## gpd-3 (Glyceraldehyde-3-phosphate dehydrogenase 3), Caenorhabditis elegans [P17330]

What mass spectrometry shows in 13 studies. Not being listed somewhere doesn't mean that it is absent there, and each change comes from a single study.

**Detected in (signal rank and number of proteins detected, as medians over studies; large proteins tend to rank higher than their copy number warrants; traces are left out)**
• L4 larva [#20 of 1700 (1 study)]
• adult worm [#70 of 1900 (1 study)]
• whole animal [#150 of 4700 (2 studies, 110 to 190)]
• whole worm [#83 of 1400 (1 study)]
• dauer larva [#150 of 3100 (1 study)]
• gonad [#180 of 2500 (1 study)]
• whole body [#380 of 5100 (4 studies, 160 to 920)]
• intestine [#290 of 2100 (1 study)]
• larva [#360 of 3300 (1 study)]
• young adult [#1700 of 5400 (1 study)]

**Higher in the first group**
• daf-2(e1370) vs wild type, both at day 15 of adulthood [whole adult C. elegans worms]: 4.5-fold (n=4)

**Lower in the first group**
• day 5 vs day 1 of adulthood, wild type [whole adult C. elegans worms]: 1.6-fold (n=4)
• day 15 vs day 1 of adulthood, wild type [whole adult C. elegans worms]: 4.4-fold (n=4)
• 200 µg/mL silica nanoparticles vs water mock control [whole 4-day-old adult Caenorhabditis elegans EG1285 unc-47p::GFP GABAergic reporter worms]: 1.9-fold (n=6)